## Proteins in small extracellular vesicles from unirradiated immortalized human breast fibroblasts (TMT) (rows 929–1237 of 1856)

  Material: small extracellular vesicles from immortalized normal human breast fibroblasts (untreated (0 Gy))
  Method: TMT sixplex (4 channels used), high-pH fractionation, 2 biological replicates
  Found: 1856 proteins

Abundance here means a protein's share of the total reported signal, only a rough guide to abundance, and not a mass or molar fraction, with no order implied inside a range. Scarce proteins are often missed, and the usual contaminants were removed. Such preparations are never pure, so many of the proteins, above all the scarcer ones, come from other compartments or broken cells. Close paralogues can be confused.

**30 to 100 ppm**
  ACTL6A (Actin-like protein 6A) [usual location: nucleus]
  ACTR10 (Actin-related protein 10) [usual location: cytoplasm and cytoskeleton]
  ADH5 (Alcohol dehydrogenase class-3) [usual location: cytoplasm]
  ADSL (Adenylosuccinate lyase)
  ANTXR2 (Anthrax toxin receptor 2) [usual location: cell membrane and endoplasmic reticulum]
  AP2A2 (AP-2 complex subunit alpha-2) [usual location: cell membrane and membrane]
  APMAP (Adipocyte plasma membrane-associated protein) [usual location: membrane]
  ARFGEF2 (Brefeldin A-inhibited guanine nucleotide-exchange protein 2) [usual location: cytoplasm and membrane]
  ARMC8 (Armadillo repeat-containing protein 8) [usual location: nucleus and cytoplasm]
  ATP6V1G1 (V-type proton ATPase subunit G 1) [usual location: apical cell membrane]
  AXL (Tyrosine-protein kinase receptor UFO) [usual location: cell membrane]
  CHPF2 (Chondroitin sulfate glucuronyltransferase) [usual location: Golgi]
  CNOT1 (CCR4-NOT transcription complex subunit 1) [usual location: cytoplasm and p-body]
  COG4 (Conserved oligomeric Golgi complex subunit 4) [usual location: cytoplasm and cytosol]
  COG7 (Conserved oligomeric Golgi complex subunit 7) [usual location: Golgi]
  COPS7B (COP9 signalosome complex subunit 7b) [usual location: cytoplasm and nucleus]
  COPS8 (COP9 signalosome complex subunit 8) [usual location: cytoplasm and nucleus]
  CPXM2 (Inactive carboxypeptidase-like protein X2) [usual location: secreted]
  CUL1 (Cullin-1)
  DCBLD2 (Discoidin, CUB and LCCL domain-containing protein 2) [usual location: membrane]
  DMBT1 (Scavenger receptor cysteine-rich domain-containing protein DMBT1) [usual location: secreted]
  EDC4 (Enhancer of mRNA-decapping protein 4) [usual location: cytoplasm and p-body]
  EEF1B2 (Elongation factor 1-beta)
  EVA1A (Protein eva-1 homolog A) [usual location: endoplasmic reticulum and lysosome]
  FAM120A (Constitutive coactivator of PPAR-gamma-like protein 1) [usual location: cytoplasm and cell membrane]
  FAS (Tumor necrosis factor receptor superfamily member 6) [usual location: cell membrane and membrane raft]
  FLT1 (Vascular endothelial growth factor receptor 1) [usual location: cell membrane and endosome]
  GJA1 (Gap junction alpha-1 protein) [usual location: cell membrane and cell junction]
  GNA11 (Guanine nucleotide-binding protein subunit alpha-11) [usual location: cell membrane and cytoplasm]
  GNAS (Guanine nucleotide-binding protein G(s) subunit alpha isoforms XLas) [usual location: cell membrane and apical cell membrane]
  HDAC2 (Histone deacetylase 2) [usual location: nucleus and cytoplasm]
  HECTD3 (E3 ubiquitin-protein ligase HECTD3) [usual location: cytoplasm and perinuclear region]
  HNRNPH3 (Heterogeneous nuclear ribonucleoprotein H3) [usual location: nucleus]
  HNRNPL (Heterogeneous nuclear ribonucleoprotein L) [usual location: nucleus and nucleoplasm]
  HNRNPUL2 (Heterogeneous nuclear ribonucleoprotein U-like protein 2) [usual location: nucleus]
  HSPH1 (Heat shock protein 105 kDa) [usual location: cytoplasm]
  IGFBP6 (Insulin-like growth factor-binding protein 6) [usual location: secreted]
  ILF2 (Interleukin enhancer-binding factor 2) [usual location: nucleus and nucleolus]
  ILF3 (Interleukin enhancer-binding factor 3) [usual location: nucleus and nucleolus]
  ITGB5 (Integrin beta-5) [usual location: cell membrane]
  ITM2B (Integral membrane protein 2B) [usual location: Golgi and cell membrane]
  LRP10 (Low-density lipoprotein receptor-related protein 10) [usual location: membrane and coated pit]
  MAP1B (Microtubule-associated protein 1B) [usual location: cytoplasm and cytoskeleton]
  MEMO1 (Protein MEMO1)
  MRC2 (C-type mannose receptor 2) [usual location: membrane]
  NEU1 (Sialidase-1) [usual location: lysosome and cell membrane]
  NME1 (Nucleoside diphosphate kinase A) [usual location: cytoplasm and nucleus]
  PTGES3 (Prostaglandin E synthase 3) [usual location: cytoplasm]
  ROCK2 (Rho-associated protein kinase 2) [usual location: cytoplasm and cell membrane]
  RPN1 (Dolichyl-diphosphooligosaccharide--protein glycosyltransferase subunit 1) [usual location: endoplasmic reticulum and melanosome]
  SDC1 (Syndecan-1) [usual location: membrane and secreted]
  SEMA5A (Semaphorin-5A) [usual location: membrane]
  SERPING1 (Plasma protease C1 inhibitor) [usual location: secreted]
  SF3A2 (Splicing factor 3A subunit 2) [usual location: nucleus]
  SLC20A1 (Sodium-dependent phosphate transporter 1) [usual location: cell membrane]
  SLC52A2 (Solute carrier family 52, riboflavin transporter, member 2) [usual location: cell membrane]
  SMS (Spermine synthase)
  SNRPD3 (Small nuclear ribonucleoprotein Sm D3) [usual location: cytoplasm and cytosol]
  SNX27 (Sorting nexin-27) [usual location: early endosome membrane and cytoplasm]
  SPOCK1 (Testican-1) [usual location: secreted and extracellular space]
  STX7 (Syntaxin-7) [usual location: early endosome membrane]
  SUB1 (Activated RNA polymerase II transcriptional coactivator p15) [usual location: nucleus]
  TCIRG1 (V-type proton ATPase 116 kDa subunit a 3) [usual location: membrane]
  TMEM106B (Transmembrane protein 106B) [usual location: late endosome membrane and lysosome]
  TNFRSF12A (Tumor necrosis factor receptor superfamily member 12A) [usual location: membrane]
  VAMP5 (Vesicle-associated membrane protein 5) [usual location: cell membrane and endomembrane system]
  VAPA (Vesicle-associated membrane protein-associated protein A) [usual location: endoplasmic reticulum and cell membrane]
  VAT1L (Synaptic vesicle membrane protein VAT-1 homolog-like)
  VDAC2 (Non-selective voltage-gated ion channel VDAC2) [usual location: mitochondrion and membrane]
  VPS41 (Vacuolar protein sorting-associated protein 41 homolog) [usual location: endosome membrane and late endosome membrane]
  WASF2 (Actin-binding protein WASF2) [usual location: cytoplasm and cytoskeleton]
  XPO7 (Exportin-7) [usual location: cytoplasm and nucleus]
  XPOT (Exportin-T) [usual location: nucleus and cytoplasm]
  XYLT1 (Xylosyltransferase 1) [usual location: Golgi and secreted]

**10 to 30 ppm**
  ABI1 (Abl interactor 1) [usual location: cytoplasm and nucleus]
  ACADM (Medium-chain specific acyl-CoA dehydrogenase, mitochondrial) [usual location: mitochondrion]
  ACADVL (Very long-chain specific acyl-CoA dehydrogenase, mitochondrial) [usual location: mitochondrion]
  ACAN (Aggrecan core protein) [usual location: secreted and extracellular space]
  ACP2 (Lysosomal acid phosphatase) [usual location: lysosome]
  ACTR1B (Beta-centractin) [usual location: cytoplasm and cytoskeleton]
  ADAMTS12 (A disintegrin and metalloproteinase with thrombospondin motifs 12) [usual location: secreted and extracellular space]
  ADAMTSL4 (ADAMTS-like protein 4) [usual location: secreted and extracellular space]
  ALDH1A1 (Aldehyde dehydrogenase 1A1) [usual location: cytoplasm and cytosol]
  AP1M1 (AP-1 complex subunit mu-1) [usual location: Golgi and cytoplasmic vesicle]
  AP3S1 (AP-3 complex subunit sigma-1) [usual location: Golgi and cytoplasmic vesicle membrane]
  ARGLU1 (Arginine and glutamate-rich protein 1) [usual location: nucleus and chromosome]
  ARHGEF2 (Rho guanine nucleotide exchange factor 2) [usual location: cytoplasm and cytoskeleton]
  ARL6IP5 (PRA1 family protein 3) [usual location: endoplasmic reticulum and cell membrane]
  ASL (Argininosuccinate lyase)
  ASS1 (Argininosuccinate synthase) [usual location: cytoplasm and cytosol]
  ATP6AP1 (V-type proton ATPase subunit S1) [usual location: endoplasmic reticulum and cytoplasmic vesicle]
  ATP8B1 (Phospholipid-transporting ATPase IC) [usual location: cell membrane and apical cell membrane]
  BLVRA (Biliverdin reductase A) [usual location: cytoplasm and cytosol]
  CAPNS1 (Calpain small subunit 1) [usual location: cytoplasm and cell membrane]
  CARS1 (Cysteine--tRNA ligase, cytoplasmic) [usual location: cytoplasm]
  CAT (Catalase) [usual location: peroxisome]
  CAVIN3 (Caveolae-associated protein 3) [usual location: cytoplasm and membrane]
  CBR1 (Carbonyl reductase [NADPH] 1) [usual location: cytoplasm]
  CCN3 (CCN family member 3) [usual location: secreted and cytoplasm]
  CD276 (CD276 antigen) [usual location: membrane]
  CD99 (CD99 antigen) [usual location: membrane]
  CDC16 (Cell division cycle protein 16 homolog) [usual location: cytoplasm and cytoskeleton]
  CDC23 (Cell division cycle protein 23 homolog)
  CHMP1A (Charged multivesicular body protein 1a) [usual location: cytoplasm and endosome membrane]
  CHSY3 (Chondroitin sulfate synthase 3) [usual location: Golgi]
  CLCN7 (H(+)/Cl(-) exchange transporter 7) [usual location: lysosome]
  CLMP (CXADR-like membrane protein) [usual location: cell junction and tight junction]
  CMAS (N-acylneuraminate cytidylyltransferase) [usual location: nucleus]
  COG1 (Conserved oligomeric Golgi complex subunit 1) [usual location: Golgi]
  COG2 (Conserved oligomeric Golgi complex subunit 2) [usual location: Golgi]
  COG6 (Conserved oligomeric Golgi complex subunit 6) [usual location: Golgi]
  COG8 (Conserved oligomeric Golgi complex subunit 8) [usual location: Golgi]
  COL11A1 (Collagen alpha-1(XI) chain) [usual location: secreted and extracellular space]
  COPZ1 (Coatomer subunit zeta-1) [usual location: cytoplasm and Golgi]
  CPNE1 (Copine-1) [usual location: nucleus and cytoplasm]
  CPSF1 (Cleavage and polyadenylation specificity factor subunit 1) [usual location: nucleus and nucleoplasm]
  CSF1 (Macrophage colony-stimulating factor 1) [usual location: cell membrane and secreted]
  CTBP2 (C-terminal-binding protein 2) [usual location: nucleus and synapse]
  CTNNB1 (Catenin beta-1) [usual location: cytoplasm and nucleus]
  CTPS1 (CTP synthase 1) [usual location: cytoplasm and cytosol]
  CUL2 (Cullin-2) [usual location: nucleus]
  DHFR (Dihydrofolate reductase) [usual location: mitochondrion and cytoplasm]
  DHRS7 (Dehydrogenase/reductase SDR family member 7) [usual location: endoplasmic reticulum]
  DLAT (Dihydrolipoyllysine-residue acetyltransferase component of pyruvate dehydrogenase complex, mitochondrial) [usual location: mitochondrion]
  DNAJB1 (DnaJ homolog subfamily B member 1) [usual location: cytoplasm and nucleus]
  DNAJB11 (DnaJ homolog subfamily B member 11) [usual location: endoplasmic reticulum]
  DNM2 (Dynamin-2) [usual location: cytoplasm and cytoskeleton]
  ECE1 (Endothelin-converting enzyme 1) [usual location: cell membrane]
  EIF2AK4 (eIF-2-alpha kinase GCN2) [usual location: cytoplasm]
  EIF4A3 (Eukaryotic initiation factor 4A-III) [usual location: nucleus and cytoplasm]
  EIF5 (Eukaryotic translation initiation factor 5) [usual location: cytoplasm]
  ELMO2 (Engulfment and cell motility protein 2) [usual location: cytoplasm and cytosol]
  ESD (S-formylglutathione hydrolase) [usual location: cytoplasm and cytoplasmic vesicle]
  ESYT1 (Extended synaptotagmin-1) [usual location: endoplasmic reticulum and cell membrane]
  EVA1B (Protein eva-1 homolog B) [usual location: membrane]
  EXOC8 (Exocyst complex component 8) [usual location: cytoplasm and perinuclear region]
  EXTL2 (Exostosin-like 2) [usual location: endoplasmic reticulum and secreted]
  F13A1 (Coagulation factor XIII A chain) [usual location: cytoplasm and secreted]
  F2R (Proteinase-activated receptor 1) [usual location: cell membrane]
  FAM91A1 (Protein FAM91A1) [usual location: Golgi and cytoplasmic vesicle]
  FJX1 (Four-jointed box protein 1) [usual location: secreted]
  FKBP15 (FK506-binding protein 15) [usual location: cytoplasm and cell projection]
  FKBP9 (Peptidyl-prolyl cis-trans isomerase FKBP9) [usual location: endoplasmic reticulum]
  FLII (Protein flightless-1 homolog) [usual location: nucleus and cytoplasm]
  GABARAPL2 (Gamma-aminobutyric acid receptor-associated protein-like 2) [usual location: cytoplasmic vesicle and autophagosome]
  GALNT2 (Polypeptide N-acetylgalactosaminyltransferase 2) [usual location: Golgi and secreted]
  GEMIN4 (Gem-associated protein 4) [usual location: cytoplasm and nucleus]
  GID8 (Glucose-induced degradation protein 8 homolog) [usual location: cytoplasm and nucleus]
  GIPC1 (PDZ domain-containing protein GIPC1) [usual location: cytoplasm and membrane]
  GLUL (Glutamine synthetase) [usual location: cytoplasm and cytosol]
  GNB4 (Guanine nucleotide-binding protein subunit beta-4)
  GNG12 (Guanine nucleotide-binding protein G(I)/G(S)/G(O) subunit gamma-12) [usual location: cell membrane]
  GNPDA2 (Glucosamine-6-phosphate deaminase 2) [usual location: cytoplasm]
  GOLGA3 (Golgin subfamily A member 3) [usual location: cytoplasm and Golgi]
  GPHN (Gephyrin) [usual location: postsynaptic cell membrane and cell membrane]
  H2AX (Histone H2AX) [usual location: nucleus and chromosome]
  H2AZ1 (Histone H2A.Z) [usual location: nucleus and chromosome]
  HGF (Hepatocyte growth factor)
  HNRNPA2B1 (Heterogeneous nuclear ribonucleoproteins A2/B1) [usual location: nucleus and nucleoplasm]
  HNRNPDL (Heterogeneous nuclear ribonucleoprotein D-like) [usual location: nucleus and cytoplasm]
  HNRNPM (Heterogeneous nuclear ribonucleoprotein M) [usual location: nucleus and nucleolus]
  IKBKG (NF-kappa-B essential modulator) [usual location: cytoplasm and nucleus]
  IST1 (IST1 homolog) [usual location: cytoplasmic vesicle and cytoplasm]
  ITGB3 (Integrin beta-3) [usual location: cell membrane and cell projection]
  ITGBL1 (Integrin beta-like protein 1) [usual location: secreted]
  JAM3 (Junctional adhesion molecule C) [usual location: cell membrane and cell junction]
  KHDRBS1 (KH domain-containing, RNA-binding, signal transduction-associated protein 1) [usual location: nucleus and cytoplasm]
  KIRREL1 (Kin of IRRE-like protein 1) [usual location: cell membrane]
  LASP1 (LIM and SH3 domain protein 1) [usual location: cytoplasm and cell cortex]
  LMO7 (LIM domain only protein 7)
  LOXL4 (Lysyl oxidase homolog 4) [usual location: secreted and extracellular space]
  LPAR1 (Lysophosphatidic acid receptor 1) [usual location: cell surface and cell membrane]
  LRPPRC (Leucine-rich PPR motif-containing protein, mitochondrial) [usual location: mitochondrion and nucleus]
  LUM (Lumican) [usual location: secreted and extracellular space]
  MACF1 (Microtubule-actin cross-linking factor 1, isoforms 1/2/3/4/5) [usual location: cytoplasm and cytoskeleton]
  MAGEC2 (Melanoma-associated antigen C2) [usual location: cytoplasm and nucleus]
  MAN2A1 (Alpha-mannosidase 2) [usual location: Golgi]
  MAN2B1 (Lysosomal alpha-mannosidase) [usual location: lysosome]
  MAP1A (Microtubule-associated protein 1A) [usual location: cytoplasm and cytoskeleton]
  MAPK1 (Mitogen-activated protein kinase 1) [usual location: cytoplasm and cytoskeleton]
  MBTPS1 (Membrane-bound transcription factor site-1 protease) [usual location: endoplasmic reticulum and Golgi]
  ME1 (NADP-dependent malic enzyme) [usual location: cytoplasm]
  MEGF8 (Multiple epidermal growth factor-like domains protein 8) [usual location: membrane]
  METRNL (Meteorin-like protein) [usual location: secreted]
  MMS19 (MMS19 nucleotide excision repair protein homolog) [usual location: nucleus and cytoplasm]
  MOB4 (MOB-like protein phocein) [usual location: cytoplasm and perinuclear region]
  MTA2 (Metastasis-associated protein MTA2) [usual location: nucleus]
  MYO18A (Unconventional myosin-XVIIIa) [usual location: Golgi and cytoplasm]
  NACA (Nascent polypeptide-associated complex subunit alpha, muscle-specific form) [usual location: cytoplasm and nucleus]
  NADSYN1 (Glutamine-dependent NAD(+) synthetase)
  NCAM1 (Neural cell adhesion molecule 1) [usual location: cell membrane and secreted]
  NCAPH (Condensin complex subunit 2) [usual location: nucleus and cytoplasm]
  NES (Nestin)
  NNMT (Nicotinamide N-methyltransferase) [usual location: cytoplasm]
  NPEPPS (Puromycin-sensitive aminopeptidase) [usual location: cytoplasm and cytosol]
  NRDC (Nardilysin) [usual location: mitochondrion and cell projection]
  NSUN2 (RNA cytosine C(5)-methyltransferase NSUN2) [usual location: nucleus and nucleolus]
  NUCB2 (Nucleobindin-2) [usual location: Golgi and membrane]
  NUDCD1 (NudC domain-containing protein 1) [usual location: cytoplasm and nucleus]
  OGDH (2-oxoglutarate dehydrogenase complex component E1) [usual location: mitochondrion and nucleus]
  OS9 (Protein OS-9) [usual location: endoplasmic reticulum]
  OSBPL3 (Oxysterol-binding protein-related protein 3) [usual location: endoplasmic reticulum and cytoplasm]
  P3H3 (Prolyl 3-hydroxylase 3) [usual location: endoplasmic reticulum]
  PAM (Peptidyl-glycine alpha-amidating monooxygenase) [usual location: cytoplasmic vesicle and secretory vesicle membrane]
  PCDHGB4 (Protocadherin gamma-B4) [usual location: cell membrane]
  PCK2 (Phosphoenolpyruvate carboxykinase [GTP], mitochondrial) [usual location: mitochondrion]
  PCNA (Proliferating cell nuclear antigen) [usual location: nucleus]
  PDE4DIP (Myomegalin) [usual location: Golgi and cytoplasm]
  PDGFC (Platelet-derived growth factor C) [usual location: cytoplasm and cytosol]
  PFKM (ATP-dependent 6-phosphofructokinase, muscle type) [usual location: cytoplasm]
  PHB2 (Prohibitin-2) [usual location: mitochondrion and cytoplasm]
  PHGDH (D-3-phosphoglycerate dehydrogenase)
  PLAUR (Urokinase plasminogen activator surface receptor) [usual location: cell membrane and cell projection]
  PLCG1 (1-phosphatidylinositol 4,5-bisphosphate phosphodiesterase gamma-1) [usual location: cell projection and lamellipodium]
  PLS3 (Plastin-3) [usual location: cytoplasm]
  PLXNA1 (Plexin-A1) [usual location: cell membrane]
  PRAF2 (PRA1 family protein 2) [usual location: endosome membrane]
  PRDX6 (Peroxiredoxin-6) [usual location: cytoplasm and lysosome]
  PRKCSH (Glucosidase 2 subunit beta) [usual location: endoplasmic reticulum]
  QDPR (Dihydropteridine reductase)
  RAB14 (Ras-related protein Rab-14) [usual location: recycling endosome and early endosome membrane]
  RAB35 (Ras-related protein Rab-35) [usual location: cell membrane and membrane]
  RAB3B (Ras-related protein Rab-3B) [usual location: cell membrane and Golgi]
  RAB8B (Ras-related protein Rab-8B) [usual location: cell membrane and cytoplasmic vesicle]
  RANBP9 (Ran-binding protein 9) [usual location: cytoplasm and nucleus]
  RHEB (GTP-binding protein Rheb) [usual location: endomembrane system and lysosome]
  RHOG (Rho-related GTP-binding protein RhoG) [usual location: cell membrane]
  RNPEP (Aminopeptidase B) [usual location: secreted]
  RPLP1 (Large ribosomal subunit protein P1)
  RRAGC (Ras-related GTP-binding protein C) [usual location: cytoplasm and nucleus]
  RTRAF (RNA transcription, translation and transport factor protein) [usual location: nucleus and cytoplasm]
  SDF4 (45 kDa calcium-binding protein) [usual location: Golgi and cytoplasm]
  SEC23B (Protein transport protein Sec23B) [usual location: cytoplasmic vesicle and copii-coated vesicle membrane]
  SELENOP (Selenoprotein P) [usual location: secreted]
  SERBP1 (SERPINE1 mRNA-binding protein 1) [usual location: cytoplasm and nucleus]
  SERINC5 (Serine incorporator 5) [usual location: cell membrane and cytoplasm]
  SF3B4 (Splicing factor 3B subunit 4) [usual location: nucleus]
  SFRP1 (Secreted frizzled-related protein 1) [usual location: secreted]
  SH3BGRL3 (SH3 domain-binding glutamic acid-rich-like protein 3) [usual location: cytoplasm and cytosol]
  SLC35B2 (Adenosine 3'-phospho 5'-phosphosulfate transporter 1) [usual location: Golgi]
  SLC38A1 (Sodium-coupled neutral amino acid symporter 1) [usual location: cell membrane]
  SLC38A7 (Sodium-coupled neutral amino acid transporter 7) [usual location: lysosome and cell projection]
  SLC43A3 (Equilibrative nucleobase transporter 1) [usual location: basolateral cell membrane]
  SLC7A5 (Large neutral amino acids transporter small subunit 1) [usual location: apical cell membrane and cell membrane]
  SMARCA4 (SWI/SNF-related matrix-associated actin-dependent regulator of chromatin subfamily A member 4) [usual location: nucleus]
  SMARCC1 (SWI/SNF complex subunit SMARCC1) [usual location: nucleus and cytoplasm]
  SMPD1 (Sphingomyelin phosphodiesterase) [usual location: lysosome and lipid droplet]
  SMURF2 (E3 ubiquitin-protein ligase SMURF2) [usual location: nucleus and cytoplasm]
  SNRPD2 (Small nuclear ribonucleoprotein Sm D2) [usual location: cytoplasm and cytosol]
  SNX17 (Sorting nexin-17) [usual location: cytoplasm and early endosome]
  SNX2 (Sorting nexin-2) [usual location: early endosome membrane and cell projection]
  SNX9 (Sorting nexin-9) [usual location: cytoplasmic vesicle membrane and cell membrane]
  SPANXD (Sperm protein associated with the nucleus on the X chromosome D) [usual location: cytoplasm and nucleus]
  SPG21 (Maspardin) [usual location: cytoplasm and cytosol]
  SRI (Sorcin) [usual location: cytoplasm and sarcoplasmic reticulum membrane]
  SRP68 (Signal recognition particle subunit SRP68) [usual location: cytoplasm and nucleus]
  SRP72 (Signal recognition particle subunit SRP72) [usual location: cytoplasm and endoplasmic reticulum]
  SRPX2 (Sushi repeat-containing protein SRPX2) [usual location: secreted and cytoplasm]
  SRRT (Serrate RNA effector molecule homolog) [usual location: nucleus and nucleoplasm]
  SRSF1 (Serine/arginine-rich splicing factor 1) [usual location: cytoplasm and nucleus]
  SRSF6 (Serine/arginine-rich splicing factor 6) [usual location: nucleus]
  SRSF7 (Serine/arginine-rich splicing factor 7) [usual location: nucleus and cytoplasm]
  STEAP1 (STEAP1 protein) [usual location: endosome membrane and cell membrane]
  STUB1 (E3 ubiquitin-protein ligase CHIP) [usual location: cytoplasm and nucleus]
  STX12 (Syntaxin-12) [usual location: endosome membrane and Golgi]
  TARDBP (TAR DNA-binding protein 43) [usual location: nucleus and cytoplasm]
  TBCD (Tubulin-specific chaperone D) [usual location: cell junction and tight junction]
  TGFBR2 (TGF-beta receptor type-2) [usual location: cell membrane and membrane raft]
  TIMP1 (Metalloproteinase inhibitor 1) [usual location: secreted]
  TM7SF3 (Transmembrane 7 superfamily member 3) [usual location: cell membrane]
  TM9SF2 (Transmembrane 9 superfamily member 2) [usual location: endosome membrane and Golgi]
  TM9SF3 (Transmembrane 9 superfamily member 3) [usual location: membrane]
  TM9SF4 (Transmembrane 9 superfamily member 4) [usual location: membrane and Golgi]
  TMED7 (Transmembrane emp24 domain-containing protein 7) [usual location: endoplasmic reticulum and Golgi]
  TMED9 (Transmembrane emp24 domain-containing protein 9) [usual location: endoplasmic reticulum and Golgi]
  TMEM104 (Transmembrane protein 104) [usual location: membrane]
  TMEM179B (Transmembrane protein 179B) [usual location: membrane]
  TMEM59 (Transmembrane protein 59) [usual location: late endosome membrane and lysosome]
  TNXB (Tenascin-X) [usual location: secreted and extracellular space]
  TOLLIP (Toll-interacting protein) [usual location: cytoplasm and endosome]
  TOR1B (Torsin-1B) [usual location: endoplasmic reticulum and nucleus]
  TOR3A (Torsin-3A) [usual location: cytoplasm and endoplasmic reticulum]
  TP53BP1 (TP53-binding protein 1) [usual location: nucleus and chromosome]
  TPP1 (Tripeptidyl-peptidase 1) [usual location: lysosome and melanosome]
  TUBB2A (Tubulin beta-2A chain) [usual location: cytoplasm and cytoskeleton]
  TUBG1 (Tubulin gamma-1 chain) [usual location: cytoplasm and cytoskeleton]
  TUBGCP2 (Gamma-tubulin complex component 2) [usual location: cytoplasm and cytoskeleton]
  UBE3C (Ubiquitin-protein ligase E3C)
  USP5 (Ubiquitin carboxyl-terminal hydrolase 5) [usual location: cytoplasm and stress granule]
  USP7 (Ubiquitin carboxyl-terminal hydrolase 7) [usual location: nucleus and cytoplasm]
  UXS1 (UDP-glucuronic acid decarboxylase 1) [usual location: Golgi]
  VAMP7 (Vesicle-associated membrane protein 7) [usual location: cytoplasmic vesicle and secretory vesicle membrane]
  VASN (Vasorin) [usual location: membrane and secreted]
  VEGFC (Vascular endothelial growth factor C) [usual location: secreted]
  VPS11 (Vacuolar protein sorting-associated protein 11 homolog) [usual location: endosome and late endosome membrane]
  VPS16 (Vacuolar protein sorting-associated protein 16 homolog) [usual location: late endosome membrane and lysosome]
  VPS18 (Vacuolar protein sorting-associated protein 18 homolog) [usual location: late endosome membrane and lysosome]
  VPS26A (Vacuolar protein sorting-associated protein 26A) [usual location: cytoplasm and endosome membrane]
  VPS28 (Vacuolar protein sorting-associated protein 28 homolog) [usual location: cell membrane and late endosome membrane]
  VPS4A (Vacuolar protein sorting-associated protein 4A) [usual location: late endosome membrane and midbody]
  VPS52 (Vacuolar protein sorting-associated protein 52 homolog) [usual location: Golgi and endosome membrane]
  WARS1 (Tryptophan--tRNA ligase, cytoplasmic) [usual location: cytoplasm]
  WASHC4 (WASH complex subunit 4) [usual location: early endosome]
  WDFY1 (WD repeat and FYVE domain-containing protein 1) [usual location: early endosome]
  XPNPEP1 (Xaa-Pro aminopeptidase 1) [usual location: cytoplasm and cytosol]
  YBX1 (Y-box-binding protein 1) [usual location: cytoplasm and nucleus]
  YWHAB (14-3-3 protein beta/alpha) [usual location: cytoplasm and melanosome]
  ZC3HAV1 (Zinc finger CCCH-type antiviral protein 1) [usual location: cytoplasm and nucleus]
  ZW10 (Centromere/kinetochore protein zw10 homolog) [usual location: cytoplasm and endoplasmic reticulum]